## Caenorhabditis elegans CELE_Y72A10A.1 – F-box domain-containing protein

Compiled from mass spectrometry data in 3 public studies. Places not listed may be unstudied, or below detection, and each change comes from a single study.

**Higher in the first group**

- whole Caenorhabditis elegans worms | ufd-3 mutant vs wild type | 1.6-fold (n=3)
- soluble fraction of lysate from non-synchronized hsp-17 deletion Caenorhabditis elegans heated at 37 °C | added Sip1 vs no added chaperone | 1.6-fold (n=4)

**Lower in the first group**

- whole daf-2(e1370) mutant Caenorhabditis elegans larvae | L3 larvae (exiting dauer) vs dauer larvae | quantified only in dauer (n=3)